Title: ADP-dependent glucokinase (Adpgk), Rattus norvegicus

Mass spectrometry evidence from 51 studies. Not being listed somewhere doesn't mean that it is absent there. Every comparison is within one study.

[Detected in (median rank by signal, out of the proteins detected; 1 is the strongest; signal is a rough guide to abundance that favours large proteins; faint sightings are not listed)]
- blood — rank 300 of 1400 (1 study)
- R28 cells — rank 590 of 4200 (1 study)
- prostate — rank 690 of 3900 (1 study)
- astrocytes — rank 960 of 3700 (1 study)
- Sertoli cells — rank 1100 of 4400 (1 study)
- RCS cells — rank 960 of 3400 (1 study)
- bone marrow mesenchymal stromal cells — rank 1400 of 7300 (1 study)
- cardiomyocyte-neuron co-culture — rank 960 of 2500 (1 study)
- heart primordium — rank 1800 of 7200 (1 study)
- primitive heart tube — rank 1900 of 7100 (1 study)
- cardiac fibroblasts — rank 1200 of 2800 (1 study)
- trigeminal ganglion — rank 1700 of 4800 (1 study)
- NR8383 cells — rank 1900 of 6000 (1 study)
- biotube graft — rank 970 of 1600 (1 study)
- glomerulus — rank 2000 of 6200 (1 study)
- submandibular gland — rank 1900 of 4700 (1 study)
- oligodendrocyte precursor cells — rank 1600 of 3400 (1 study)
- spinal dorsal horn — rank 1200 of 1700 (1 study)
- lung — rank 2500 of 7600 (2 studies, 2000 to 3000)
- cardiomyocytes — rank 1600 of 3000 (1 study)
- ovary — rank 1500 of 2400 (1 study)
- kidney tubules — rank 2300 of 5900 (1 study)
- neurointermediate lobe of pituitary — rank 2700 of 7400 (2 studies, 2200 to 3100)
- cultured neuronal cells — rank 2500 of 6300 (1 study)
- liver — rank 2100 of 4100 (5 studies, 1400 to 2700)
- hippocampus — rank 2200 of 4400 (7 studies, 1400 to 3200)
- spinal cord — rank 2800 of 6700 (2 studies, 1600 to 4000)
- frontal cortex — rank 2900 of 5800 (2 studies, 2800 to 3100)
- cortical neurons — rank 2700 of 4700 (1 study)
- INS-1E cells — rank 4000 of 10000 (1 study)
- atrial cardiomyocytes — rank 2700 of 4400 (1 study)
- cerebellar white matter — rank 2800 of 4900 (1 study)
- left atrium — rank 3100 of 5600 (1 study)
- right atrium — rank 3200 of 5700 (1 study)
- heart — rank 3400 of 6400 (3 studies, 3100 to 4400)
- left ventricle — rank 3300 of 5400 (1 study)
- medial amygdala — rank 3100 of 4500 (1 study)
- right ventricle — rank 3400 of 5300 (1 study)
- kidney — rank 4100 of 6200 (2 studies, 3500 to 4700)

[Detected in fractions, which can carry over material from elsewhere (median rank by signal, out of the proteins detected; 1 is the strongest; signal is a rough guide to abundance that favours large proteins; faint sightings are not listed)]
- L6 myoblasts, membranes — rank 1100 of 6200 (1 study)
- liver, microsomes — rank 1500 of 5400 (1 study)
- INS-1E cells, membranes — rank 2600 of 9300 (1 study)

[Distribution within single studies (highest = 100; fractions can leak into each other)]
- fractions of INS-1E cells: membranes 100, whole 52, nucleus 25

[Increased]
- spontaneously hypertensive vs Wistar Kyoto rats, both 30 weeks old, in frontal cortex of 30-week-old rats: 3× (n=4)
- spontaneously hypertensive vs Wistar Kyoto rats, both 40 weeks old, in frontal cortex of 40-week-old rats: 3.2× (n=4)
- Tbx18 transduction vs GFP transduction, in neonatal rat ventricular myocytes in culture: 1.4× (n=5)

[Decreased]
- 3 days of differentiation vs undifferentiated myoblasts, in membrane-enriched fraction of rat L6 myoblast cell line differentiated into myotubes: 2.4× (n=3)
- 7-day myotubes vs undifferentiated myoblasts, in membrane-enriched fraction of rat L6 myoblast cell line differentiated into myotubes: 4.1× (n=3)

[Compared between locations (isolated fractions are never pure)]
- cardiac fibroblasts vs cardiomyocytes, in Rattus norvegicus: 1.6× higher (n=3)
- defect callus with scaffold vs contralateral bone, diabetic rats, 21 days, in femoral bone tissue of rats: 1.4× lower (n=4)
- membrane fraction vs total lysate, in Rattus norvegicus INS-1E cells: 1.5× higher (n=3)
- nucleus vs total lysate, in Rattus norvegicus INS-1E cells: 2.2× lower (n=3)